XI-2 – Myosin-6, Arabidopsis thaliana [Q9LKB9]

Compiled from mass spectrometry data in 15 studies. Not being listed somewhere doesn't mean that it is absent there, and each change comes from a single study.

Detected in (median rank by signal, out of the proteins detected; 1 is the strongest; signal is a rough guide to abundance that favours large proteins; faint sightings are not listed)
• embryo; no. 450 of 1900 (1 study)
• leaf epidermis; no. 1900 of 3700 (1 study)
• root; no. 2800 of 6600 (5 studies, 1200 to 3300)
• cultured cells; no. 2400 of 3500 (1 study)
• seedling; no. 3200 of 6400 (2 studies, 3100 to 3400)
• leaf; no. 2700 of 4300 (1 study)

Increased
• nitrogen starvation vs control with nitrogen, in atg5 knockout — Arabidopsis thaliana plants — 1.6× (n=4)
• nitrogen starvation vs control with nitrogen, in atg8 nine-gene mutant — Arabidopsis thaliana plants — 1.6× (n=4)

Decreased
• Cvi-0 vs Col-0, imbibed seeds, monosomal fraction — seeds of Arabidopsis thaliana accession Cvi-0 vs seeds of Arabidopsis thaliana accession Col-0 — 6.7× (n=3)
• Cvi-0 vs Col-0, imbibed seeds, polysomal fraction — seeds of Arabidopsis thaliana accession Cvi-0 vs seeds of Arabidopsis thaliana accession Col-0 — 3.8× (n=3)

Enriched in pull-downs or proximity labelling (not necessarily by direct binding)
• 3HA-FBW2 pull-down vs Col-0 control — anti-HA immunoprecipitates from Arabidopsis thaliana seedlings — quantified only in FBW2 bait (n=4)
• 3HA-FBW2 pull-down in ago1-27 mutant vs Col-0 control — anti-HA immunoprecipitates from Arabidopsis thaliana seedlings — quantified only in FBW2 in ago1-27 (n=4)
• TurboID-YFP-LTI6b pull-down vs untagged rhm1-1 background — streptavidin pull-downs from biotin-treated rhm1-1 mutant seedlings expressing TurboID-YFP-LTI6b vs streptavidin pull-downs from biotin-treated rhm1-1 mutant seedlings without TurboID construct — 22× (n=3)